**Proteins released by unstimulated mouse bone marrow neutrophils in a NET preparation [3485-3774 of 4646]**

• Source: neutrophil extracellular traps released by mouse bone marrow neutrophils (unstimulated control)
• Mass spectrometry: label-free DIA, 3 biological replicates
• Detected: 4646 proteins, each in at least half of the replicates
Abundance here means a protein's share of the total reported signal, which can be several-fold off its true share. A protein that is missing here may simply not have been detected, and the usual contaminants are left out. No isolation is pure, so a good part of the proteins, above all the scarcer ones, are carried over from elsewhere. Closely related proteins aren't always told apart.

• Scrn3 Secernin-3 [Q3TMH2]: 10 ppm
• Plod3 Multifunctional procollagen lysine hydroxylase and glycosyltransferase LH3 [Q9R0E1]: 10 ppm
• Trim33 E3 ubiquitin-protein ligase TRIM33 [Q99PP7]: 10 ppm
• Trmt6 tRNA (adenine(58)-N(1))-methyltransferase non-catalytic subunit TRM6 [Q8CE96]: 10 ppm
• Kat8 Histone acetyltransferase KAT8 [Q9D1P2]: 10 ppm
• Tlr2 Toll-like receptor 2 [Q9QUN7]: 10 ppm
• Ptpra Receptor-type tyrosine-protein phosphatase alpha [P18052]: 10 ppm
• Ints10 Integrator complex subunit 10 [Q8K2A7]: 10 ppm
• Stambpl1 AMSH-like protease [Q76N33]: 10 ppm
• Sik3 Serine/threonine-protein kinase SIK3 [Q6P4S6]: 10 ppm
• Dhx58 ATP-dependent RNA helicase DHX58 [Q99J87]: 10 ppm
• Pcca Propionyl-CoA carboxylase alpha chain, mitochondrial [Q91ZA3]: 10 ppm
• Txndc5 Thioredoxin domain-containing protein 5 [Q91W90]: 10 ppm
• Naprt Nicotinate phosphoribosyltransferase [Q8CC86]: 10 ppm
• Vcam1 Vascular cell adhesion protein 1 [P29533]: 10 ppm
• Tmed8 Protein TMED8 [Q3UHI4]: 10 ppm
• Rpp40 Ribonuclease P protein subunit p40 [Q8R1F9]: 10 ppm
• Smad4 Mothers against decapentaplegic homolog 4 [P97471]: 10 ppm
• Rprd2 Regulation of nuclear pre-mRNA domain-containing protein 2 [Q6NXI6]: 10 ppm
• Rap2b Ras-related protein Rap-2b [P61226]: 10 ppm
• Nsmce4a Non-structural maintenance of chromosomes element 4 [G3XA30]: 10 ppm
• Kyat3 Kynurenine--oxoglutarate transaminase 3 [Q71RI9]: 10 ppm
• Ap1g2 AP-1 complex subunit gamma-like 2 [O88512]: 10 ppm
• Rpp30 Ribonuclease P protein subunit p30 [O88796]: 10 ppm
• Armc6 Armadillo repeat-containing protein 6 [Q8BNU0]: 10 ppm
• Lpcat1 Lysophosphatidylcholine acyltransferase 1 [Q3TFD2]: 10 ppm
• Sar1a Small COPII coat GTPase SAR1A [P36536]: 10 ppm
• Zfp638 Zinc finger protein 638 [A0A0N4SV80]: 10 ppm
• Mib1 E3 ubiquitin-protein ligase MIB1 [Q80SY4]: 10 ppm
• Chd2 Chromodomain-helicase-DNA-binding protein 2 [E9PZM4]: 10 ppm
• Fv4 Retrovirus-related Env polyprotein from Fv-4 locus [P11370]: 10 ppm
• Elac2 Zinc phosphodiesterase ELAC protein 2 [Q80Y81]: 10 ppm
• Lnpk Endoplasmic reticulum junction formation protein lunapark [Q7TQ95]: 10 ppm
• Ccnt1 Cyclin-T1 [Q9QWV9]: 10 ppm
• Sucla2 Succinate--CoA ligase [ADP-forming] subunit beta, mitochondrial [Q9Z2I9]: 10 ppm
• Xpc DNA repair protein complementing XP-C cells homolog [P51612]: 10 ppm
• Btaf1 B-TFIID TATA-box binding protein associated factor 1 [E9QAE3]: 10 ppm
• Tbl1x F-box-like/WD repeat-containing protein TBL1X [Q9QXE7]: 10 ppm
• Upf3b UPF3 regulator of nonsense transcripts homolog B (yeast) [Q3ULL6]: 10 ppm
• Nemf Ribosome quality control complex subunit NEMF [Q8CCP0]: 10 ppm
• Smyd5 Protein-lysine N-trimethyltransferase SMYD5 [Q3TYX3]: 10 ppm
• Arfgap3 ADP-ribosylation factor GTPase-activating protein 3 [Q9D8S3]: 10 ppm
• Parp4 Protein mono-ADP-ribosyltransferase PARP4 [E9PYK3]: 10 ppm
• Stau1 Double-stranded RNA-binding protein Staufen homolog 1 [Q9Z108]: 10 ppm
• Idh3g Isocitrate dehydrogenase [NAD] subunit gamma 1, mitochondrial [P70404]: 10 ppm
• Cwc27 Spliceosome-associated protein CWC27 homolog [Q3TKY6]: 10 ppm
• Kif11 Kinesin-like protein KIF11 [Q6P9P6]: 10 ppm
• Itga4 Integrin alpha-4 [Q00651]: 10 ppm
• Med4 Mediator of RNA polymerase II transcription subunit 4 [Q9CQA5]: 10 ppm
• Gpld1 Phosphatidylinositol-glycan-specific phospholipase D [O70362]: 10 ppm
• Prpf18 Pre-mRNA-splicing factor 18 [Q8BM39]: 10 ppm
• Ces1d Carboxylesterase 1D [Q8VCT4]: 10 ppm
• Sfswap Splicing factor, suppressor of white-apricot homolog [Q3USH5]: 10 ppm
• Rb1 Retinoblastoma-associated protein [P13405]: 10 ppm
• Ifih1 Interferon-induced helicase C domain-containing protein 1 [Q8R5F7]: 10 ppm
• Sec24a Protein transport protein Sec24A [Q3U2P1]: 10 ppm
• Polr1d Polymerase (RNA) I polypeptide D [Q9D1M1]: 10 ppm
• Hgh1 Protein HGH1 homolog [Q8C3I8]: 10 ppm
• Irak2 Interleukin-1 receptor-associated kinase-like 2 [Q8CFA1]: 10 ppm
• LRWD1 Leucine-rich repeat and WD repeat-containing protein 1 [Q8BUI3]: 10 ppm
• Gdap2 Ganglioside-induced differentiation-associated protein 2 [Q9DBL2]: 10 ppm
• Rbmx2 RNA-binding motif protein, X-linked 2 [Q8R0F5]: 10 ppm
• Nkap NF-kappa-B-activating protein [Q9D0F4]: 10 ppm
• Ubap2 Ubiquitin-associated protein 2 [Q91VX2]: 10 ppm
• Ksr1 Kinase suppressor of Ras 1 [Q61097]: 10 ppm
• Fbxo45 F-box/SPRY domain-containing protein 1 [Q8K3B1]: 10 ppm
• Prpsap1 Phosphoribosyl pyrophosphate synthase-associated protein 1 [Q9D0M1]: 10 ppm
• Cog3 Conserved oligomeric Golgi complex subunit 3 [Q8CI04]: 10 ppm
• Ubqln4 Ubiquilin-4 [Q99NB8]: 9.9 ppm
• Nrbf2 Nuclear receptor-binding factor 2 [Q8VCQ3]: 9.9 ppm
• Zmynd8 Zinc finger, MYND-type containing 8 [A2A482]: 9.8 ppm
• Cp Ceruloplasmin [Q61147]: 9.8 ppm
• Hspbap1 HSPB1-associated protein 1 [Q8BK58]: 9.8 ppm
• Vipas39 Spermatogenesis-defective protein 39 homolog [Q8BGQ1]: 9.8 ppm
• Kmt5a N-lysine methyltransferase KMT5A [Q2YDW7]: 9.8 ppm
• Cstf2t Cleavage stimulation factor subunit 2 tau variant [Q8C7E9]: 9.8 ppm
• Atf7ip Activating transcription factor 7-interacting protein 1 [Q7TT18]: 9.8 ppm
• Cwc25 Pre-mRNA-splicing factor CWC25 homolog [Q9DBF7]: 9.8 ppm
• Tyw5 tRNA wybutosine-synthesizing protein 5 [A2RSX7]: 9.7 ppm
• Zng1 Zinc-regulated GTPase metalloprotein activator 1 [Q8VEH6]: 9.7 ppm
• Suz12 Polycomb protein Suz12 [Q80U70]: 9.7 ppm
• Ttc32 Tetratricopeptide repeat protein 32 [Q9DAC7]: 9.7 ppm
• Atrx Transcriptional regulator ATRX [Q61687]: 9.7 ppm
• Prim2 DNA primase large subunit [P33610]: 9.7 ppm
• Chdh Choline dehydrogenase, mitochondrial [Q8BJ64]: 9.7 ppm
• Junb Transcription factor JunB [P09450]: 9.7 ppm
• Rgs10 Regulator of G-protein signaling 10 [Q9CQE5]: 9.7 ppm
• Prim1 DNA primase small subunit [P20664]: 9.7 ppm
• Adprm Manganese-dependent ADP-ribose/CDP-alcohol diphosphatase [Q99KS6]: 9.6 ppm
• Ncapg2 Condensin-2 complex subunit G2 [Q6DFV1]: 9.6 ppm
• Igfbp4 Insulin-like growth factor-binding protein 4 [P47879]: 9.6 ppm
• Casp2 Caspase-2 [P29594]: 9.6 ppm
• Maz Myc-associated zinc finger protein [P56671]: 9.6 ppm
• Polr2g DNA-directed RNA polymerase II subunit RPB7 [P62488]: 9.6 ppm
• Brd8 Bromodomain-containing protein 8 [Q8R3B7]: 9.6 ppm
• Rsl1d1 Ribosomal L1 domain-containing protein 1 [Q8BVY0]: 9.6 ppm
• Zbtb7a Zinc finger and BTB domain-containing protein 7A [O88939]: 9.6 ppm
• Igkc Immunoglobulin kappa constant [P01837]: 9.5 ppm
• Naa40 N-alpha-acetyltransferase 40 [Q8VE10]: 9.5 ppm
• Traf2 TNF receptor-associated factor 2 [P39429]: 9.5 ppm
• P2rx4 P2X purinoceptor 4 [Q9JJX6]: 9.5 ppm
• H2bc21 Histone H2B type 2-E [Q64524]: 9.5 ppm
• Mavs Mitochondrial antiviral-signaling protein [Q8VCF0]: 9.5 ppm
• Smarcd1 SWI/SNF-related matrix-associated actin-dependent regulator of chromatin subfamily D member 1 [Q61466]: 9.5 ppm
• Gnpnat1 Glucosamine 6-phosphate N-acetyltransferase [Q9JK38]: 9.5 ppm
• Rinl Ras and Rab interactor-like protein [Q80UW3]: 9.5 ppm
• Steep1 STING ER exit protein [Q8VDP2]: 9.5 ppm
• Tacc1 Transforming acidic coiled-coil-containing protein 1 [Q6Y685]: 9.4 ppm
• Clk3 Dual specificity protein kinase CLK3 [O35492]: 9.4 ppm
• Snx15 Sorting nexin-15 [Q91WE1]: 9.4 ppm
• Bicd2 Protein bicaudal D homolog 2 [Q921C5]: 9.4 ppm
• Xiap E3 ubiquitin-protein ligase XIAP [Q60989]: 9.4 ppm
• Dab2ip Disabled homolog 2-interacting protein [Q3UHC7]: 9.4 ppm
• Rfx1 MHC class II regulatory factor RFX1 [P48377]: 9.4 ppm
• Oasl2 2'-5'-oligoadenylate synthase-like protein 2 [Q9Z2F2]: 9.4 ppm
• Seh1l Nucleoporin SEH1 [Q8R2U0]: 9.4 ppm
• Commd10 COMM domain-containing protein 10 [Q8JZY2]: 9.4 ppm
• Plod1 Procollagen-lysine,2-oxoglutarate 5-dioxygenase 1 [Q9R0E2]: 9.4 ppm
• Camk2d Calcium/calmodulin-dependent protein kinase type II subunit delta [Q6PHZ2]: 9.4 ppm
• Tubgcp3 Gamma-tubulin complex component 3 [P58854]: 9.4 ppm
• Sharpin Sharpin [Q91WA6]: 9.4 ppm
• Usf1 Upstream stimulatory factor 1 [Q61069]: 9.3 ppm
• Anapc1 Anaphase-promoting complex subunit 1 [P53995]: 9.3 ppm
• Prmt9 Protein arginine N-methyltransferase 9 [Q3U3W5]: 9.3 ppm
• Znf512 Zinc finger protein 512 [Q69Z99]: 9.3 ppm
• Rrp9 U3 small nucleolar RNA-interacting protein 2 [Q91WM3]: 9.3 ppm
• Taf2 Transcription initiation factor TFIID subunit 2 [Q8C176]: 9.3 ppm
• Nubp1 Cytosolic Fe-S cluster assembly factor NUBP1 [Q9R060]: 9.3 ppm
• Tfeb Transcription factor EB [Q9R210]: 9.3 ppm
• Heatr3 HEAT repeat-containing protein 3 [Q8BQM4]: 9.3 ppm
• Eif2b2 Translation initiation factor eIF2B subunit beta [Q99LD9]: 9.3 ppm
• Fbxo6 F-box only protein 6 [Q9QZN4]: 9.2 ppm
• Surf6 Surfeit locus protein 6 [P70279]: 9.2 ppm
• Smg9 Nonsense-mediated mRNA decay factor SMG9 [Q9DB90]: 9.2 ppm
• Golga2 Golgin subfamily A member 2 [Q921M4]: 9.2 ppm
• Ferry3 FERRY endosomal RAB5 effector complex subunit 3 [Q91YN0]: 9.2 ppm
• Gba2 Non-lysosomal glucosylceramidase [Q69ZF3]: 9.2 ppm
• Tsr1 Pre-rRNA-processing protein TSR1 homolog [Q5SWD9]: 9.2 ppm
• Atp2b1 Plasma membrane calcium-transporting ATPase 1 [G5E829]: 9.2 ppm
• Nip7 60S ribosome subunit biogenesis protein NIP7 homolog [Q9CXK8]: 9.2 ppm
• Tp53bp1 TP53-binding protein 1 [P70399]: 9.2 ppm
• Klhl36 Kelch-like protein 36 [Q8R124]: 9.2 ppm
• Hcar2 Hydroxycarboxylic acid receptor 2 [Q9EP66]: 9.1 ppm
• Plekhm1 Pleckstrin homology domain-containing family M member 1 [Q7TSI1]: 9.1 ppm
• Slc7a5 Large neutral amino acids transporter small subunit 1 [Q9Z127]: 9.1 ppm
• Cd84 SLAM family member 5 [Q18PI6]: 9.1 ppm
• Cic Protein capicua homolog [Q924A2]: 9.1 ppm
• Ltn1 E3 ubiquitin-protein ligase listerin [Q6A009]: 9.1 ppm
• Hmox2 Heme oxygenase 2 [O70252]: 9.1 ppm
• Sike1 Suppressor of IKBKE 1 [Q9CPR7]: 9.1 ppm
• Znf330 Zinc finger protein 330 [Q922H9]: 9.1 ppm
• Ppfia1 Ppfia1 protein [B2RXQ2]: 9.1 ppm
• Wdr45b WD repeat domain phosphoinositide-interacting protein 3 [Q9CR39]: 9.1 ppm
• Akr1e2 1,5-anhydro-D-fructose reductase [Q9DCT1]: 9.1 ppm
• Chtf18 Chromosome transmission fidelity protein 18 homolog [Q8BIW9]: 9.1 ppm
• Pum1 Pumilio homolog 1 [Q80U78]: 9.1 ppm
• Pus1 Pseudouridylate synthase 1 homolog [Q9WU56]: 9.1 ppm
• Nfam1 NFAT activation molecule 1 [Q8R4V1]: 9.1 ppm
• Ythdc1 YTH domain-containing protein 1 [E9Q5K9]: 9.1 ppm
• Ocrl Inositol polyphosphate 5-phosphatase OCRL [Q6NVF0]: 9 ppm
• Tank TRAF family member-associated NF-kappa-B activator [P70347]: 9 ppm
• Eef2k Eukaryotic elongation factor 2 kinase [O08796]: 9 ppm
• Rnf113a2 Ring finger protein 113A2 [Q14B01]: 9 ppm
• Rabgef1 Rab5 GDP/GTP exchange factor [Q9JM13]: 9 ppm
• Ints12 Integrator complex subunit 12 [Q9D168]: 9 ppm
• Rbm33 RNA-binding protein 33 [Q9CXK9]: 9 ppm
• Parp9 Protein mono-ADP-ribosyltransferase PARP9 [Q8CAS9]: 9 ppm
• Trip11 Thyroid hormone receptor interactor 11 [E9Q512]: 9 ppm
• Lrba Lipopolysaccharide-responsive and beige-like anchor protein [Q9ESE1]: 9 ppm
• Tor1aip2 Torsin-1A-interacting protein 2, isoform IFRG15 [Q9ER81]: 9 ppm
• Prpf39 Pre-mRNA-processing factor 39 [Q8K2Z2]: 9 ppm
• Morf4l1 Mortality factor 4-like protein 1 [P60762]: 9 ppm
• Rdh12 Retinol dehydrogenase 12 [Q8BYK4]: 9 ppm
• Jmjd6 Bifunctional arginine demethylase and lysyl-hydroxylase JMJD6 [Q9ERI5]: 9 ppm
• Atp6ap1 V-type proton ATPase subunit S1 [Q9R1Q9]: 8.9 ppm
• Apob Apolipoprotein B-100 [E9Q414]: 8.9 ppm
• Fah Fumarylacetoacetase [P35505]: 8.9 ppm
• Arhgef4 Rho guanine nucleotide exchange factor (GEF) 4 [E9PYK8]: 8.9 ppm
• Rapgef2 Rap guanine nucleotide exchange factor 2 [Q8CHG7]: 8.8 ppm
• Rrm2b Ribonucleoside-diphosphate reductase subunit M2 B [Q6PEE3]: 8.8 ppm
• Tspan14 Tetraspanin-14 [Q8QZY6]: 8.8 ppm
• Tbxas1 Thromboxane-A synthase [P36423]: 8.8 ppm
• Ggps1 Geranylgeranyl pyrophosphate synthase [Q9WTN0]: 8.8 ppm
• Ppa2 Inorganic pyrophosphatase 2, mitochondrial [Q91VM9]: 8.8 ppm
• Sod2 Superoxide dismutase [Mn], mitochondrial [P09671]: 8.8 ppm
• Idh3b Isocitrate dehydrogenase [A0A668KL51]: 8.8 ppm
• Sp3 Transcription factor Sp3 [O70494]: 8.8 ppm
• Mideas Mitotic deacetylase associated SANT domain protein [E9Q2I4]: 8.8 ppm
• Aftph Aftiphilin [Q80WT5]: 8.8 ppm
• H2-Q10 H-2 class I histocompatibility antigen, Q10 alpha chain [P01898]: 8.8 ppm
• Nudt9 ADP-ribose pyrophosphatase, mitochondrial [Q8BVU5]: 8.8 ppm
• Ddx20 Probable ATP-dependent RNA helicase DDX20 [Q9JJY4]: 8.8 ppm
• Abcc4 ATP-binding cassette sub-family C member 4 [E9Q236]: 8.8 ppm
• Trappc14 Trafficking protein particle complex subunit 14 [Q3UTZ3]: 8.7 ppm
• Akap8l A-kinase anchor protein 8-like [Q9R0L7]: 8.7 ppm
• Paxip1 PAX-interacting protein 1 [Q6NZQ4]: 8.7 ppm
• Srbd1 S1 RNA-binding domain-containing protein 1 [Q497V5]: 8.7 ppm
• Nfkbia NF-kappa-B inhibitor alpha [Q9Z1E3]: 8.7 ppm
• Gigyf1 GRB10-interacting GYF protein 1 [Q99MR1]: 8.7 ppm
• Nlrp3 NACHT, LRR and PYD domains-containing protein 3 [Q8R4B8]: 8.7 ppm
• Pck2 Phosphoenolpyruvate carboxykinase [GTP], mitochondrial [Q8BH04]: 8.7 ppm
• Rprd1a Regulation of nuclear pre-mRNA domain-containing protein 1A [Q8VDS4]: 8.7 ppm
• Immt MICOS complex subunit Mic60 [Q8CAQ8]: 8.7 ppm
• Ces1c Carboxylesterase 1C [P23953]: 8.7 ppm
• Pold3 DNA polymerase delta subunit 3 [Q9EQ28]: 8.7 ppm
• Taf10 Transcription initiation factor TFIID subunit 10 [Q8K0H5]: 8.7 ppm
• Eif4enif1 Eukaryotic translation initiation factor 4E transporter [Q9EST3]: 8.6 ppm
• Dnmbp Dynamin-binding protein [Q6TXD4]: 8.6 ppm
• Cnot11 CCR4-NOT transcription complex subunit 11 [Q9CWN7]: 8.6 ppm
• Hm13 Signal peptide peptidase [Q9D8V0]: 8.6 ppm
• Capn7 Calpain-7 [Q9R1S8]: 8.6 ppm
• Gopc Golgi-associated PDZ and coiled-coil motif-containing protein [Q8BH60]: 8.6 ppm
• Vamp7 Vesicle-associated membrane protein 7 [P70280]: 8.6 ppm
• Sowahc Ankyrin repeat domain-containing protein SOWAHC [Q8C0J6]: 8.5 ppm
• Svip Small VCP/p97-interacting protein [Q3UZP4]: 8.5 ppm
• Hace1 E3 ubiquitin-protein ligase HACE1 [Q3U0D9]: 8.5 ppm
• Wdr7 WD repeat-containing protein 7 [Q920I9]: 8.5 ppm
• Nudt14 Uridine diphosphate glucose pyrophosphatase NUDT14 [Q9D142]: 8.5 ppm
• Syf2 Pre-mRNA-splicing factor SYF2 [Q9D198]: 8.5 ppm
• Kiaa2013 Uncharacterized protein KIAA2013 [Q91X21]: 8.5 ppm
• Cit Citron Rho-interacting kinase [P49025]: 8.5 ppm
• Commd6 COMM domain-containing protein 6 [Q3V4B5]: 8.5 ppm
• Pira12 Paired-Ig-like receptor A12 [E9Q1Z6]: 8.5 ppm
• Dennd1c DENN domain-containing protein 1C [Q8CFK6]: 8.5 ppm
• Tubb1 Tubulin beta-1 chain [A2AQ07]: 8.5 ppm
• Fam3c Protein FAM3C [Q91VU0]: 8.4 ppm
• Atg4b Cysteine protease ATG4B [Q8BGE6]: 8.4 ppm
• Cbr3 Carbonyl reductase [NADPH] 3 [Q8K354]: 8.4 ppm
• Stt3a Dolichyl-diphosphooligosaccharide--protein glycosyltransferase subunit STT3A [P46978]: 8.4 ppm
• Tcf20 Transcription factor 20 [Q9EPQ8]: 8.4 ppm
• Thg1l Probable tRNA(His) guanylyltransferase [Q9CY52]: 8.4 ppm
• Phykpl 5-phosphohydroxy-L-lysine phospho-lyase [Q8R1K4]: 8.4 ppm
• Rnf123 E3 ubiquitin-protein ligase RNF123 [Q5XPI3]: 8.4 ppm
• Rnf126 E3 ubiquitin-protein ligase RNF126 [Q91YL2]: 8.4 ppm
• Psmg4 Proteasome assembly chaperone 4 [P0C7N9]: 8.4 ppm
• Hspg2 Basement membrane-specific heparan sulfate proteoglycan core protein [Q05793]: 8.4 ppm
• Ndrg3 Protein NDRG3 [Q9QYF9]: 8.4 ppm
• Ptprcap Protein tyrosine phosphatase receptor type C-associated protein [Q64697]: 8.4 ppm
• Sema3f Semaphorin-3F [O88632]: 8.4 ppm
• Cdk12/Cdk13 Cyclin-dependent kinase 12 [Q14AX6]: 8.4 ppm
• Taok1 Serine/threonine-protein kinase TAO1 [Q5F2E8]: 8.3 ppm
• Mpp7 MAGUK p55 subfamily member 7 [Q8BVD5]: 8.3 ppm
• Klhl25 Kelch-like protein 25 [Q8R2P1]: 8.3 ppm
• Adnp Activity-dependent neuroprotector homeobox protein [Q9Z103]: 8.3 ppm
• Cdin1 CDAN1-interacting nuclease 1 [Q3U4G0]: 8.3 ppm
• Lemd3 Inner nuclear membrane protein Man1 [Q9WU40]: 8.3 ppm
• Nhp2 H/ACA ribonucleoprotein complex subunit 2 [Q9CRB2]: 8.3 ppm
• Heatr6 HEAT repeat-containing protein 6 [Q6P1G0]: 8.3 ppm
• Chaf1b Chromatin assembly factor 1 subunit B [Q9D0N7]: 8.3 ppm
• Nkiras2 NF-kappa-B inhibitor-interacting Ras-like protein 2 [Q9CR56]: 8.3 ppm
• Ccdc88a Girdin [Q5SNZ0]: 8.2 ppm
• Kif2c Kinesin-like protein KIF2C [Q922S8]: 8.2 ppm
• Eif1ad Probable RNA-binding protein EIF1AD [Q3THJ3]: 8.2 ppm
• Atp1b1 Sodium/potassium-transporting ATPase subunit beta-1 [P14094]: 8.2 ppm
• Gdpgp1 GDP-D-glucose phosphorylase 1 [Q3TLS3]: 8.2 ppm
• Leo1 RNA polymerase-associated protein LEO1 [Q5XJE5]: 8.2 ppm
• Ncdn Neurochondrin [Q9Z0E0]: 8.2 ppm
• Aldh7a1 Alpha-aminoadipic semialdehyde dehydrogenase [Q9DBF1]: 8.2 ppm
• Tigar Fructose-2,6-bisphosphatase TIGAR [Q8BZA9]: 8.1 ppm
• Mpdu1 Mannose-P-dolichol utilization defect 1 protein [Q9R0Q9]: 8.1 ppm
• Cog2 Conserved oligomeric Golgi complex subunit 2 [Q921L5]: 8.1 ppm
• Hbs1l HBS1-like protein [Q69ZS7]: 8.1 ppm
• Rpp25l Ribonuclease P protein subunit p25-like protein [Q99JH1]: 8.1 ppm
• Cdk16 Cyclin-dependent kinase 16 [Q04735]: 8.1 ppm
• Serpinb9 Leukocyte elastase inhibitor [O08797]: 8.1 ppm
• Bcas3 BCAS3 microtubule associated cell migration factor [Q8CCN5]: 8.1 ppm
• Uprt Uracil phosphoribosyltransferase homolog [B1AVZ0]: 8.1 ppm
• Ppp1r10 Serine/threonine-protein phosphatase 1 regulatory subunit 10 [Q80W00]: 8.1 ppm
• Erbin Erbin [Q80TH2]: 8.1 ppm
• Eef1a2 Elongation factor 1-alpha 2 [P62631]: 8.1 ppm
• Ret Proto-oncogene tyrosine-protein kinase receptor Ret [P35546]: 8.1 ppm
• Rsbn1l Round spermatid basic protein 1-like [D3Z0K6]: 8.1 ppm
• Pikfyve 1-phosphatidylinositol 3-phosphate 5-kinase [Q9Z1T6]: 8.1 ppm
• Med22 Mediator of RNA polymerase II transcription subunit 22 [Q62276]: 8 ppm
• Cdc23 Cell division cycle protein 23 homolog [Q8BGZ4]: 8 ppm
• Nudcd3 NudC domain-containing protein 3 [Q8R1N4]: 8 ppm
• Rabepk Rab9 effector protein with kelch motifs [Q8VCH5]: 8 ppm
• Rad50 DNA repair protein RAD50 [P70388]: 8 ppm
• Ubash3b Ubiquitin-associated and SH3 domain-containing protein B [Q8BGG7]: 8 ppm
• Ankrd22 Ankyrin repeat domain-containing protein 22 [Q9D3J5]: 8 ppm
• Akt1s1 Proline-rich AKT1 substrate 1 [Q9D1F4]: 8 ppm
• Dnajb6 DnaJ homolog subfamily B member 6 [O54946]: 8 ppm
• Pmf1 Polyamine-modulated factor 1 [Q9CPV5]: 7.9 ppm
• Med1 Mediator of RNA polymerase II transcription subunit 1 [Q925J9]: 7.9 ppm
• Septin8 Septin-8 [Q8CHH9]: 7.9 ppm
• Sytl1 Synaptotagmin-like protein 1 [Q99N80]: 7.9 ppm
• Tor1a Torsin-1A [Q9ER39]: 7.9 ppm
• Pir Pirin [Q9D711]: 7.9 ppm
• Idua Alpha-L-iduronidase [P48441]: 7.9 ppm
• Camk1 Calcium/calmodulin-dependent protein kinase type 1 [Q91YS8]: 7.9 ppm